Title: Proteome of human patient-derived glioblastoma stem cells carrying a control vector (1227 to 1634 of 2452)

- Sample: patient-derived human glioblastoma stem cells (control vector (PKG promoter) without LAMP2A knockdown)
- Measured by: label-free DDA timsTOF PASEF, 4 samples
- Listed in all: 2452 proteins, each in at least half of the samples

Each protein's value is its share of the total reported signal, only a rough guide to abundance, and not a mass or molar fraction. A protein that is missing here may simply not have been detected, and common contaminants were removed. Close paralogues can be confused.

gene,accession,protein_name,amount (ppm),detected_in
ARMCX2,Q7L311,Armadillo repeat-containing X-linked protein 2,74,4/4
TMTC3,Q6ZXV5,Protein O-mannosyl-transferase TMTC3,74,4/4
PSMB1,P20618,Proteasome subunit beta type-1,73,4/4
ARHGDIA,P52565,Rho GDP-dissociation inhibitor 1,73,4/4
DDX39A,O00148,ATP-dependent RNA helicase DDX39A,73,4/4
MAPRE1,Q15691,Microtubule-associated protein RP/EB family member 1,73,4/4
FAM120C,Q9NX05,Constitutive coactivator of PPAR-gamma-like protein 2,73,4/4
GOLGA4,Q13439,Golgin subfamily A member 4,73,4/4
PTDSS1,P48651,Phosphatidylserine synthase 1,73,4/4
DDX23,Q9BUQ8,Probable ATP-dependent RNA helicase DDX23,73,4/4
GSTP1,P09211,Glutathione S-transferase P,73,4/4
GSTM3,P21266,Glutathione S-transferase Mu 3,72,4/4
TEX10,Q9NXF1,Testis-expressed protein 10,72,4/4
SPECC1,Q5M775,Cytospin-B,72,4/4
THEM6,Q8WUY1,Protein THEM6,72,4/4
SLC7A1,P30825,High affinity cationic amino acid transporter 1,72,4/4
NPC1,O15118,NPC intracellular cholesterol transporter 1,72,4/4
PDLIM7,Q9NR12,PDZ and LIM domain protein 7,72,4/4
DEGS1,O15121,Sphingolipid delta(4)-desaturase DES1,71,4/4
FKBP4,Q02790,Peptidyl-prolyl cis-trans isomerase FKBP4,71,4/4
MRPL9,Q9BYD2,Large ribosomal subunit protein bL9m,71,4/4
SPARC,P09486,SPARC,71,4/4
SYMPK,Q92797,Symplekin,71,4/4
MRPL11,Q9Y3B7,Large ribosomal subunit protein uL11m,71,4/4
TMED4,Q7Z7H5,Transmembrane emp24 domain-containing protein 4,71,4/4
ACP2,P11117,Lysosomal acid phosphatase,71,4/4
PSMB3,P49720,Proteasome subunit beta type-3,70,4/4
NUP37,Q8NFH4,Nucleoporin Nup37,70,4/4
TMT1A,Q9H8H3,Thiol S-methyltransferase TMT1A,70,4/4
ABCF1,Q8NE71,ATP-binding cassette sub-family F member 1,70,4/4
HSPA4L,O95757,Heat shock 70 kDa protein 4L,70,4/4
GPM6B,Q13491,Neuronal membrane glycoprotein M6-b,70,4/4
DGLUCY,Q7Z3D6,"D-glutamate cyclase, mitochondrial",70,4/4
GRHPR,Q9UBQ7,Glyoxylate reductase/hydroxypyruvate reductase,70,4/4
YIF1B,Q5BJH7,Protein YIF1B,70,4/4
NOC2L,Q9Y3T9,Nucleolar complex protein 2 homolog,70,4/4
CHERP,Q8IWX8,Calcium homeostasis endoplasmic reticulum protein,70,4/4
EIF2AK2,P19525,"Interferon-induced, double-stranded RNA-activated protein kinase",70,4/4
GET3,O43681,ATPase GET3,70,4/4
MRPL24,Q96A35,Large ribosomal subunit protein uL24m,70,4/4
GPX1,P07203,Glutathione peroxidase 1,69,4/4
SEH1L,Q96EE3,Nucleoporin SEH1,69,4/4
MYO5C,Q9NQX4,Unconventional myosin-Vc,69,3/4
TACC1,O75410,Transforming acidic coiled-coil-containing protein 1,69,4/4
RHOT2,Q8IXI1,Mitochondrial Rho GTPase 2,69,4/4
PSMA3,P25788,Proteasome subunit alpha type-3,69,4/4
HPRT1,P00492,Hypoxanthine-guanine phosphoribosyltransferase,69,4/4
M6PR,P20645,Cation-dependent mannose-6-phosphate receptor,69,4/4
NDUFB10,O96000,NADH dehydrogenase [ubiquinone] 1 beta subcomplex subunit 10,68,4/4
SQOR,Q9Y6N5,"Sulfide:quinone oxidoreductase, mitochondrial",68,4/4
PNPLA6,Q8IY17,Patatin-like phospholipase domain-containing protein 6,68,4/4
DNAJC5,Q9H3Z4,DnaJ homolog subfamily C member 5,68,4/4
MICOS13,Q5XKP0,MICOS complex subunit MIC13,68,4/4
EMC7,Q9NPA0,Endoplasmic reticulum membrane protein complex subunit 7,68,4/4
CAVIN3,Q969G5,Caveolae-associated protein 3,68,4/4
MCU,Q8NE86,"Calcium uniporter protein, mitochondrial",68,4/4
PALLD,Q8WX93,Palladin,68,4/4
SRSF5,Q13243,Serine/arginine-rich splicing factor 5,67,4/4
ATP6AP1,Q15904,V-type proton ATPase subunit S1,67,4/4
AHCTF1,Q8WYP5,Protein ELYS,67,4/4
TUBB3,Q13509,Tubulin beta-3 chain,67,4/4
PRMT1,Q99873,Protein arginine N-methyltransferase 1,67,4/4
PHGDH,O43175,D-3-phosphoglycerate dehydrogenase,67,4/4
PSMB2,P49721,Proteasome subunit beta type-2,67,4/4
MRPL38,Q96DV4,Large ribosomal subunit protein mL38,66,4/4
CAMK2D,Q13557,Calcium/calmodulin-dependent protein kinase type II subunit delta,66,4/4
BET1,O15155,BET1 homolog,66,4/4
WDR18,Q9BV38,WD repeat-containing protein 18,66,4/4
RFT1,Q96AA3,Man(5)GlcNAc(2)-PP-dolichol translocation protein RFT1,66,4/4
NDUFS7,O75251,"NADH dehydrogenase [ubiquinone] iron-sulfur protein 7, mitochondrial",66,4/4
MYH11,P35749,Myosin-11,66,2/4
CENPV,Q7Z7K6,Centromere protein V,66,4/4
NCSTN,Q92542,Nicastrin,65,4/4
LSAMP,Q13449,Limbic system-associated membrane protein,65,4/4
ACOX3,O15254,Peroxisomal acyl-coenzyme A oxidase 3,65,4/4
CDS2,O95674,Phosphatidate cytidylyltransferase 2,65,4/4
NOC3L,Q8WTT2,Nucleolar complex protein 3 homolog,65,4/4
PEX14,O75381,Peroxisomal membrane protein PEX14,65,4/4
RRAS2,P62070,Ras-related protein R-Ras2,65,4/4
NUDT19,A8MXV4,Acyl-coenzyme A diphosphatase NUDT19,65,4/4
PSMC5,P62195,26S proteasome regulatory subunit 8,65,4/4
HSD17B7,P56937,3-keto-steroid reductase/17-beta-hydroxysteroid dehydrogenase 7,65,4/4
CLIC4,Q9Y696,Chloride intracellular channel protein 4,65,4/4
CEPT1,Q9Y6K0,Choline/ethanolaminephosphotransferase 1,65,3/4
CYB5A,P00167,Cytochrome b5,65,4/4
SKIC8,Q9GZS3,Superkiller complex protein 8,64,4/4
PAICS,P22234,Bifunctional phosphoribosylaminoimidazole carboxylase/phosphoribosylaminoimidazole succinocarboxamide synthetase,64,4/4
APOOL,Q6UXV4,MICOS complex subunit MIC27,64,4/4
GLDC,P23378,"Glycine dehydrogenase (decarboxylating), mitochondrial",64,4/4
CELF1,Q92879,CUGBP Elav-like family member 1,64,4/4
EIF3H,O15372,Eukaryotic translation initiation factor 3 subunit H,64,4/4
PWP2,Q15269,Periodic tryptophan protein 2 homolog,63,4/4
ATAD1,Q8NBU5,Outer mitochondrial transmembrane helix translocase,63,4/4
MRPL47,Q9HD33,Large ribosomal subunit protein uL29m,63,4/4
SLC39A14,Q15043,Metal cation symporter ZIP14,63,4/4
SART1,O43290,U4/U6.U5 tri-snRNP-associated protein 1,63,4/4
DHTKD1,Q96HY7,2-oxoadipate dehydrogenase complex component E1,63,4/4
SKP1,P63208,S-phase kinase-associated protein 1,63,4/4
RAP2C,Q9Y3L5,Ras-related protein Rap-2c,63,4/4
EMC10,Q5UCC4,ER membrane protein complex subunit 10,63,4/4
UBAP2L,Q14157,Ubiquitin-associated protein 2-like,63,4/4
BCAS2,O75934,Pre-mRNA-splicing factor SPF27,63,4/4
RPS25,P62851,Small ribosomal subunit protein eS25,63,4/4
RAB27B,O00194,Ras-related protein Rab-27B,62,4/4
BRIX1,Q8TDN6,Ribosome biogenesis protein BRX1 homolog,62,4/4
SLC12A4,Q9UP95,Solute carrier family 12 member 4,62,4/4
SSB,P05455,Lupus La protein,62,4/4
CARS2,Q9HA77,"Probable cysteine--tRNA ligase, mitochondrial",62,4/4
GOLT1B,Q9Y3E0,Vesicle transport protein GOT1B,62,4/4
PPP1CA,P62136,Serine/threonine-protein phosphatase PP1-alpha catalytic subunit,62,4/4
GOLIM4,O00461,Golgi integral membrane protein 4,61,4/4
PIGT,Q969N2,GPI-anchor transamidase component PIGT,61,4/4
NHERF1,O14745,Na(+)/H(+) exchange regulatory cofactor NHE-RF1,61,4/4
P4HA2,O15460,Prolyl 4-hydroxylase subunit alpha-2,61,4/4
MRPS25,P82663,Small ribosomal subunit protein mS25,61,4/4
MRPL16,Q9NX20,Large ribosomal subunit protein uL16m,61,4/4
TMEM70,Q9BUB7,"Transmembrane protein 70, mitochondrial",61,4/4
AQR,O60306,RNA helicase aquarius,60,4/4
PSMA7/PSMA8,O14818,Proteasome subunit alpha type-7,60,4/4
WDR36,Q8NI36,WD repeat-containing protein 36,60,4/4
PSMA1,P25786,Proteasome subunit alpha type-1,60,4/4
ATXN10,Q9UBB4,Ataxin-10,60,4/4
CLTA,P09496,Clathrin light chain A,59,4/4
CYRIB,Q9NUQ9,CYFIP-related Rac1 interactor B,59,4/4
CUL4B,Q13620,Cullin-4B,59,4/4
AP1B1,Q10567,AP-1 complex subunit beta-1,59,4/4
RAB23,Q9ULC3,Ras-related protein Rab-23,59,4/4
YLPM1,P49750,YLP motif-containing protein 1,59,4/4
KMT2A,Q03164,Histone-lysine N-methyltransferase 2A,59,2/4
NFS1,Q9Y697,Cysteine desulfurase,59,4/4
TM9SF3,Q9HD45,Transmembrane 9 superfamily member 3,59,4/4
SART3,Q15020,"Spliceosome associated factor 3, U4/U6 recycling protein",59,4/4
ARPC2,O15144,Actin-related protein 2/3 complex subunit 2,59,4/4
SQLE,Q14534,Squalene monooxygenase,59,4/4
SUN2,Q9UH99,SUN domain-containing protein 2,58,4/4
VPS35,Q96QK1,Vacuolar protein sorting-associated protein 35,58,4/4
ADNP,Q9H2P0,Activity-dependent neuroprotector homeobox protein,58,4/4
GFM2,Q969S9,"Ribosome-releasing factor 2, mitochondrial",58,4/4
ABCD1,P33897,ATP-binding cassette sub-family D member 1,58,4/4
HINT2,Q9BX68,Adenosine 5'-monophosphoramidase HINT2,57,4/4
ACSS1,Q9NUB1,"Acetyl-coenzyme A synthetase 2-like, mitochondrial",57,4/4
CACNA2D1,P54289,Voltage-dependent calcium channel subunit alpha-2/delta-1,57,4/4
EHD1/EHD3,Q9H4M9,EH domain-containing protein 1,57,4/4
TUBA1A/TUBA3E,Q71U36,Tubulin alpha-1A chain,57,4/4
ATAD3B,Q5T9A4,ATPase family AAA domain-containing protein 3B,57,4/4
MTCH1,Q9NZJ7,Mitochondrial carrier homolog 1,57,4/4
STAT3,P40763,Signal transducer and activator of transcription 3,57,4/4
TPD52L2,O43399,Tumor protein D54,57,4/4
DAG1,Q14118,Dystroglycan 1,56,4/4
UFD1,Q92890,Ubiquitin recognition factor in ER-associated degradation protein 1,56,4/4
PABPC4,Q13310,Polyadenylate-binding protein 4,56,4/4
COPG1,Q9Y678,Coatomer subunit gamma-1,56,4/4
UPF1,Q92900,Regulator of nonsense transcripts 1,56,4/4
NARS1,O43776,"Asparagine--tRNA ligase, cytoplasmic",56,4/4
SLC27A3,Q5K4L6,Long-chain fatty acid transport protein 3,56,4/4
VMP1,Q96GC9,Vacuole membrane protein 1,56,4/4
SRP14,P37108,Signal recognition particle 14 kDa protein,56,4/4
ECPAS,Q5VYK3,Proteasome adapter and scaffold protein ECM29,56,4/4
HIGD1A,Q9Y241,"HIG1 domain family member 1A, mitochondrial",56,4/4
ACAD11,Q709F0,Acyl-CoA dehydrogenase family member 11,56,4/4
TAMM41,Q96BW9,"Phosphatidate cytidylyltransferase, mitochondrial",56,4/4
POGLUT3,Q7Z4H8,Protein O-glucosyltransferase 3,56,4/4
RPL34,P49207,Large ribosomal subunit protein eL34,56,4/4
PACSIN3,Q9UKS6,Protein kinase C and casein kinase substrate in neurons protein 3,56,4/4
SLC25A25,Q6KCM7,Mitochondrial adenyl nucleotide antiporter SLC25A25,56,4/4
ACADSB,P45954,"Short/branched chain specific acyl-CoA dehydrogenase, mitochondrial",55,4/4
ARMC1,Q9NVT9,Armadillo repeat-containing protein 1,55,4/4
ISG15,P05161,Ubiquitin-like protein ISG15,55,4/4
MECP2,P51608,Methyl-CpG-binding protein 2,55,4/4
HMGB1/HMGB1P1,P09429,High mobility group protein B1,55,4/4
UBTF,P17480,Nucleolar transcription factor 1,55,4/4
SOD3,P08294,Extracellular superoxide dismutase [Cu-Zn],55,4/4
XPO7,Q9UIA9,Exportin-7,55,4/4
EIF5A,P63241,Eukaryotic translation initiation factor 5A-1,55,4/4
GGCX,P38435,Vitamin K-dependent gamma-carboxylase,55,4/4
SUPV3L1,Q8IYB8,"ATP-dependent RNA helicase SUPV3L1, mitochondrial",54,4/4
ABHD16A,O95870,Phosphatidylserine lipase ABHD16A,54,4/4
SMCHD1,A6NHR9,Structural maintenance of chromosomes flexible hinge domain-containing protein 1,54,4/4
SF3B4,Q15427,Splicing factor 3B subunit 4,54,4/4
CYP20A1,Q6UW02,Cytochrome P450 20A1,54,4/4
ATP2B1,P20020,Plasma membrane calcium-transporting ATPase 1,54,4/4
IVD,P26440,"Isovaleryl-CoA dehydrogenase, mitochondrial",54,4/4
EIF5,P55010,Eukaryotic translation initiation factor 5,54,4/4
FMR1,Q06787,Fragile X messenger ribonucleoprotein 1,54,4/4
VARS1,P26640,Valine--tRNA ligase,54,4/4
MTHFD1,P11586,"C-1-tetrahydrofolate synthase, cytoplasmic",54,4/4
NIFK,Q9BYG3,MKI67 FHA domain-interacting nucleolar phosphoprotein,53,4/4
FAM120A,Q9NZB2,Constitutive coactivator of PPAR-gamma-like protein 1,53,4/4
UTP4,Q969X6,U3 small nucleolar RNA-associated protein 4 homolog,53,4/4
MT-CO3,P00414,Cytochrome c oxidase subunit 3,53,4/4
UTP15,Q8TED0,U3 small nucleolar RNA-associated protein 15 homolog,53,4/4
ZC3H18,Q86VM9,Zinc finger CCCH domain-containing protein 18,53,4/4
TFB2M,Q9H5Q4,"Dimethyladenosine transferase 2, mitochondrial",53,4/4
AP1M1,Q9BXS5,AP-1 complex subunit mu-1,53,4/4
MRPS15,P82914,Small ribosomal subunit protein uS15m,53,4/4
FARSB,Q9NSD9,Phenylalanine--tRNA ligase beta subunit,53,4/4
FDPS,P14324,Farnesyl pyrophosphate synthase,53,4/4
MT-ND1,P03886,NADH-ubiquinone oxidoreductase chain 1,53,4/4
GALNT7,Q86SF2,N-acetylgalactosaminyltransferase 7,53,4/4
STX7,O15400,Syntaxin-7,53,4/4
MRPL23,Q16540,Large ribosomal subunit protein uL23m,53,4/4
NDUFB4,O95168,NADH dehydrogenase [ubiquinone] 1 beta subcomplex subunit 4,52,4/4
SNW1,Q13573,SNW domain-containing protein 1,52,4/4
SH3BP4,Q9P0V3,SH3 domain-binding protein 4,52,4/4
ACAA2,P42765,"3-ketoacyl-CoA thiolase, mitochondrial",52,4/4
RAB22A,Q9UL26,Ras-related protein Rab-22A,52,4/4
PDE1C,Q14123,"Dual specificity calcium/calmodulin-dependent 3',5'-cyclic nucleotide phosphodiesterase 1C",52,4/4
RRAGC/RRAGD,Q9HB90,Ras-related GTP-binding protein C,52,4/4
ZW10,O43264,Centromere/kinetochore protein zw10 homolog,51,4/4
VPS45,Q9NRW7,Vacuolar protein sorting-associated protein 45,51,4/4
CTSC,P53634,Dipeptidyl peptidase 1,51,4/4
SCAMP2,O15127,Secretory carrier-associated membrane protein 2,51,4/4
UQCC1,Q9NVA1,Ubiquinol-cytochrome c reductase complex assembly factor 1,51,4/4
CHID1,Q9BWS9,Chitinase domain-containing protein 1,51,4/4
PSMA2,P25787,Proteasome subunit alpha type-2,51,4/4
MAIP1,Q8WWC4,"m-AAA protease-interacting protein 1, mitochondrial",51,4/4
DBT,P11182,"Lipoamide acyltransferase component of branched-chain alpha-keto acid dehydrogenase complex, mitochondrial",51,4/4
UBAC2,Q8NBM4,Ubiquitin-associated domain-containing protein 2,51,4/4
AP1G1,O43747,AP-1 complex subunit gamma-1,51,4/4
LPCAT1,Q8NF37,Lysophosphatidylcholine acyltransferase 1,50,4/4
RARS2,Q5T160,"Probable arginine--tRNA ligase, mitochondrial",50,4/4
AP2S1,P53680,AP-2 complex subunit sigma,50,4/4
KDM1A,O60341,Lysine-specific histone demethylase 1A,50,4/4
BUD31,P41223,Protein BUD31 homolog,50,4/4
SMC4,Q9NTJ3,Structural maintenance of chromosomes protein 4,50,4/4
NIPSNAP3A,Q9UFN0,Protein NipSnap homolog 3A,50,4/4
YTHDC1,Q96MU7,YTH domain-containing protein 1,49,4/4
FIS1,Q9Y3D6,Mitochondrial fission 1 protein,49,4/4
HEXA,P06865,Beta-hexosaminidase subunit alpha,49,4/4
CSNK2A2,P19784,Casein kinase II subunit alpha',49,4/4
ACAT2,Q9BWD1,"Acetyl-CoA acetyltransferase, cytosolic",49,4/4
WDR43,Q15061,WD repeat-containing protein 43,49,4/4
CDK11A/CDK11B,Q9UQ88,Cyclin-dependent kinase 11A,49,4/4
SELENOT,P62341,Thioredoxin reductase-like selenoprotein T,49,4/4
AIFM2,Q9BRQ8,Ferroptosis suppressor protein 1,49,4/4
PDHX,O00330,"Pyruvate dehydrogenase protein X component, mitochondrial",49,4/4
CBX3,Q13185,Chromobox protein homolog 3,49,4/4
SAP18,O00422,Histone deacetylase complex subunit SAP18,49,4/4
PBXIP1,Q96AQ6,Pre-B-cell leukemia transcription factor-interacting protein 1,49,4/4
LAMA5,O15230,Laminin subunit alpha-5,49,4/4
PRDX2,P32119,Peroxiredoxin-2,49,4/4
ATP2C1,P98194,Calcium-transporting ATPase type 2C member 1,48,4/4
OAS1,P00973,2'-5'-oligoadenylate synthase 1,48,4/4
JAGN1,Q8N5M9,Protein jagunal homolog 1,48,4/4
ACSF2,Q96CM8,"Medium-chain acyl-CoA ligase ACSF2, mitochondrial",48,4/4
LMO7,Q8WWI1,LIM domain only protein 7,48,4/4
KRR1,Q13601,KRR1 small subunit processome component homolog,48,4/4
RBM28,Q9NW13,RNA-binding protein 28,48,4/4
ODR4,Q5SWX8,Protein odr-4 homolog,48,4/4
THOC2,Q8NI27,THO complex subunit 2,48,4/4
SLC30A7,Q8NEW0,Zinc transporter 7,48,4/4
SMS,P52788,Spermine synthase,48,4/4
NUP214,P35658,Nuclear pore complex protein Nup214,48,4/4
AKAP8L,Q9ULX6,A-kinase anchor protein 8-like,48,4/4
HACD2,Q6Y1H2,Very-long-chain (3R)-3-hydroxyacyl-CoA dehydratase 2,48,4/4
SMARCE1,Q969G3,SWI/SNF-related matrix-associated actin-dependent regulator of chromatin subfamily E member 1,48,4/4
LSM8,O95777,U6 snRNA-associated Sm-like protein LSm8,48,4/4
MANF,P55145,Mesencephalic astrocyte-derived neurotrophic factor,47,4/4
IGF2BP2,Q9Y6M1,Insulin-like growth factor 2 mRNA-binding protein 2,47,4/4
KYAT3,Q6YP21,Kynurenine--oxoglutarate transaminase 3,47,4/4
PPA1,Q15181,Inorganic pyrophosphatase,47,4/4
LAS1L,Q9Y4W2,Ribosomal biogenesis protein LAS1L,47,4/4
CPSF2,Q9P2I0,Cleavage and polyadenylation specificity factor subunit 2,47,4/4
TMED1,Q13445,Transmembrane emp24 domain-containing protein 1,47,4/4
GNAI1,P63096,Guanine nucleotide-binding protein G(i) subunit alpha-1,47,4/4
NT5C3A,Q9H0P0,Cytosolic 5'-nucleotidase 3A,47,4/4
BAIAP2,Q9UQB8,BAR/IMD domain-containing adapter protein 2,47,4/4
AIMP2,Q13155,Aminoacyl tRNA synthase complex-interacting multifunctional protein 2,47,4/4
MRPL21,Q7Z2W9,Large ribosomal subunit protein bL21m,47,4/4
NOP16,Q9Y3C1,Nucleolar protein 16,47,4/4
PRPF4,O43172,U4/U6 small nuclear ribonucleoprotein Prp4,47,4/4
PTGES3,Q15185,Prostaglandin E synthase 3,46,4/4
KDELR1,P24390,ER lumen protein-retaining receptor 1,46,4/4
CAPZA2,P47755,F-actin-capping protein subunit alpha-2,46,4/4
VAMP5,O95183,Vesicle-associated membrane protein 5,46,4/4
MMGT1,Q8N4V1,ER membrane protein complex subunit 5,46,4/4
HSPA13,P48723,Heat shock 70 kDa protein 13,46,4/4
HIBCH,Q6NVY1,"3-hydroxyisobutyryl-CoA hydrolase, mitochondrial",46,4/4
EED,O75530,Polycomb protein EED,46,4/4
WFS1,O76024,Wolframin,46,4/4
CAST,P20810,Calpastatin,46,4/4
SNTB2,Q13425,Beta-2-syntrophin,46,4/4
AGPAT5,Q9NUQ2,1-acyl-sn-glycerol-3-phosphate acyltransferase epsilon,46,4/4
MAN1B1,Q9UKM7,"Endoplasmic reticulum mannosyl-oligosaccharide 1,2-alpha-mannosidase",46,4/4
ATRX,P46100,Transcriptional regulator ATRX,46,4/4
PRDX5,P30044,"Peroxiredoxin-5, mitochondrial",45,4/4
CPD,O75976,Carboxypeptidase D,45,4/4
MSI2,Q96DH6,RNA-binding protein Musashi homolog 2,45,4/4
BCL2L1,Q07817,Bcl-2-like protein 1,45,4/4
TM9SF4,Q92544,Transmembrane 9 superfamily member 4,45,4/4
PPIG,Q13427,Peptidyl-prolyl cis-trans isomerase G,45,4/4
SNU13,P55769,NHP2-like protein 1,45,4/4
TST,Q16762,Thiosulfate sulfurtransferase,45,4/4
SUMO1,P63165,Small ubiquitin-related modifier 1,45,4/4
SF1,Q15637,Splicing factor 1,45,4/4
PTDSS2,Q9BVG9,Phosphatidylserine synthase 2,45,4/4
RAP1A,P62834,Ras-related protein Rap-1A,45,4/4
RHEB,Q15382,GTP-binding protein Rheb,45,4/4
ARPC4,P59998,Actin-related protein 2/3 complex subunit 4,44,4/4
GOSR1,O95249,Golgi SNAP receptor complex member 1,44,4/4
SLC35B2,Q8TB61,Adenosine 3'-phospho 5'-phosphosulfate transporter 1,44,4/4
PES1,O00541,Pescadillo homolog,44,4/4
RFC5,P40937,Replication factor C subunit 5,44,4/4
TRAM1,Q15629,Translocating chain-associated membrane protein 1,44,4/4
NUP35,Q8NFH5,Nucleoporin NUP35,44,4/4
PDK3,Q15120,"[Pyruvate dehydrogenase (acetyl-transferring)] kinase isozyme 3, mitochondrial",44,4/4
SLC7A11,Q9UPY5,Cystine/glutamate transporter,44,4/4
POLR2B,P30876,DNA-directed RNA polymerase II subunit RPB2,44,4/4
SMARCA1,P28370,SWI/SNF-related matrix-associated actin-dependent regulator of chromatin subfamily A member 1,44,4/4
ADPGK,Q9BRR6,ADP-dependent glucokinase,43,4/4
FAHD2A/FAHD2B,Q96GK7,"Oxaloacetate tautomerase FAHD2A, mitochondrial",43,4/4
TIAL1/TIA1,Q01085,Nucleolysin TIAR,43,4/4
EMC4,Q5J8M3,ER membrane protein complex subunit 4,43,4/4
ATP6V1G1/ATP6V1G2,O75348,V-type proton ATPase subunit G 1,43,4/4
RAB9A,P51151,Ras-related protein Rab-9A,43,4/4
RAP2B,P61225,Ras-related protein Rap-2b,43,4/4
APEX1,P27695,DNA repair nuclease/redox regulator APEX1,43,4/4
TMX2,Q9Y320,Thioredoxin-related transmembrane protein 2,43,4/4
APOBEC3C,Q9NRW3,DNA dC->dU-editing enzyme APOBEC-3C,43,4/4
RAD50,Q92878,DNA repair protein RAD50,43,4/4
MRPS26,Q9BYN8,Small ribosomal subunit protein mS26,43,4/4
PSMB5,P28074,Proteasome subunit beta type-5,43,4/4
FYCO1,Q9BQS8,FYVE and coiled-coil domain-containing protein 1,43,3/4
MRPS23,Q9Y3D9,Small ribosomal subunit protein mS23,43,4/4
PRPF38A,Q8NAV1,Pre-mRNA-splicing factor 38A,42,4/4
TFB1M,Q8WVM0,"Dimethyladenosine transferase 1, mitochondrial",42,4/4
FASTKD2,Q9NYY8,"FAST kinase domain-containing protein 2, mitochondrial",42,4/4
MMP14,P50281,Matrix metalloproteinase-14,42,4/4
NCKAP1,Q9Y2A7,Nck-associated protein 1,42,4/4
FAM20B,O75063,Glycosaminoglycan xylosylkinase,42,4/4
ATP5PF,P18859,"ATP synthase peripheral stalk subunit F6, mitochondrial",42,4/4
RTRAF,Q9Y224,"RNA transcription, translation and transport factor protein",42,4/4
ETHE1,O95571,"Persulfide dioxygenase ETHE1, mitochondrial",42,4/4
PLIN3,O60664,Perilipin-3,42,4/4
KPNA6/KPNA5,O60684,Importin subunit alpha-7,42,4/4
TXNRD2,Q9NNW7,"Thioredoxin reductase 2, mitochondrial",42,4/4
CPSF3,Q9UKF6,Cleavage and polyadenylation specificity factor subunit 3,42,4/4
MRPL28,Q13084,Large ribosomal subunit protein bL28m,42,4/4
LUC7L2,Q9Y383,Putative RNA-binding protein Luc7-like 2,41,4/4
PARK7,Q99497,Parkinson disease protein 7,41,4/4
LRRC8D,Q7L1W4,Volume-regulated anion channel subunit LRRC8D,41,4/4
PRNP,P61768,Major prion protein,41,4/4
MRPL13,Q9BYD1,Large ribosomal subunit protein uL13m,41,4/4
DNAJC10,Q8IXB1,DnaJ homolog subfamily C member 10,41,4/4
ZMYND8,Q9ULU4,MYND-type zinc finger-containing chromatin reader ZMYND8,41,4/4
CSTF2/CSTF2T,P33240,Cleavage stimulation factor subunit 2,41,4/4
SUZ12,Q15022,Polycomb protein SUZ12,41,4/4
RAB8B,Q92930,Ras-related protein Rab-8B,41,4/4
KAT7,O95251,Histone acetyltransferase KAT7,41,4/4
RP2,O75695,Protein XRP2,41,4/4
CDYL,Q9Y232,Chromodomain Y-like protein,40,4/4
GNB4,Q9HAV0,Guanine nucleotide-binding protein subunit beta-4,40,4/4
MRPS21,P82921,Small ribosomal subunit protein bS21m,40,4/4
FUCA2,Q9BTY2,Plasma alpha-L-fucosidase,40,4/4
H1-0,P07305,Histone H1.0,40,3/4
ICMT,O60725,Protein-S-isoprenylcysteine O-methyltransferase,40,4/4
PPP1R18,Q6NYC8,Phostensin,40,4/4
GAA,P10253,Lysosomal alpha-glucosidase,39,4/4
ARHGAP1,Q07960,Rho GTPase-activating protein 1,39,4/4
FUNDC2,Q9BWH2,FUN14 domain-containing protein 2,39,3/4
COL14A1,Q05707,Collagen alpha-1(XIV) chain,39,4/4
TMEM214,Q6NUQ4,Transmembrane protein 214,39,4/4
CSTF1,Q05048,Cleavage stimulation factor subunit 1,39,4/4
COPE,O14579,Coatomer subunit epsilon,39,4/4
NUP188,Q5SRE5,Nucleoporin NUP188,39,4/4
DPYSL3,Q14195,Dihydropyrimidinase-related protein 3,39,4/4
MRPL39,Q9NYK5,Large ribosomal subunit protein mL39,39,4/4
PROCR,Q9UNN8,Endothelial protein C receptor,38,4/4
EFNB2,P52799,Ephrin-B2,38,4/4
AARS1,P49588,"Alanine--tRNA ligase, cytoplasmic",38,4/4
JPH2,Q9BR39,Junctophilin-2,38,4/4
EPB41L5,Q9HCM4,Band 4.1-like protein 5,38,4/4
GLE1,Q53GS7,mRNA export factor GLE1,38,4/4
RFC1,P35251,Replication factor C subunit 1,38,4/4
PML,P29590,Protein PML,38,4/4
TSFM,P43897,"Elongation factor Ts, mitochondrial",38,4/4
SLC2A3/SLC2A14,P11169,"Solute carrier family 2, facilitated glucose transporter member 3",38,4/4
DPY19L1,Q2PZI1,Protein C-mannosyl-transferase DPY19L1,38,4/4
CTTN,Q14247,Src substrate cortactin,38,4/4
DDX27,Q96GQ7,Probable ATP-dependent RNA helicase DDX27,38,4/4
ELOC,Q15369,Elongin-C,38,4/4
NGFR,P08138,Tumor necrosis factor receptor superfamily member 16,38,4/4
SEC13,P55735,Protein SEC13 homolog,38,4/4
CPNE3/CPNE9/CPNE4/…,O75131,Copine-3,37,4/4
TSPO,P30536,Translocator protein,37,4/4
EXOG,Q9Y2C4,"Nuclease EXOG, mitochondrial",37,4/4
MRPS30,Q9NP92,Large ribosomal subunit protein mL65,37,4/4
GNL2,Q13823,Nucleolar GTP-binding protein 2,37,4/4
LRRC1,Q9BTT6,Leucine-rich repeat-containing protein 1,37,4/4
ANO10,Q9NW15,Anoctamin-10,37,4/4
GLYR1,Q49A26,Cytokine-like nuclear factor N-PAC,37,4/4
MEST,Q5EB52,Mesoderm-specific transcript homolog protein,37,4/4
RALB,P11234,Ras-related protein Ral-B,37,4/4
DIDO1,Q9BTC0,Death-inducer obliterator 1,37,4/4
EBNA1BP2,Q99848,Probable rRNA-processing protein EBP2,37,4/4
WDR75,Q8IWA0,WD repeat-containing protein 75,37,4/4
RAD23B,P54727,UV excision repair protein RAD23 homolog B,37,4/4
PSMD4,P55036,26S proteasome non-ATPase regulatory subunit 4,37,4/4
GSR,P00390,"Glutathione reductase, mitochondrial",37,4/4
SEC62,Q99442,Translocation protein SEC62,37,4/4
QSOX2,Q6ZRP7,Sulfhydryl oxidase 2,37,4/4
RETSAT,Q6NUM9,"All-trans-retinol 13,14-reductase",36,4/4
BCAP29,Q9UHQ4,B-cell receptor-associated protein 29,36,4/4
TMEM209,Q96SK2,Transmembrane protein 209,36,4/4
UQCR10,Q9UDW1,Cytochrome b-c1 complex subunit 9,36,4/4
SMPD4,Q9NXE4,Sphingomyelin phosphodiesterase 4,36,4/4
KIF5B,P33176,Kinesin-1 heavy chain,36,4/4
FARSA,Q9Y285,Phenylalanine--tRNA ligase alpha subunit,36,4/4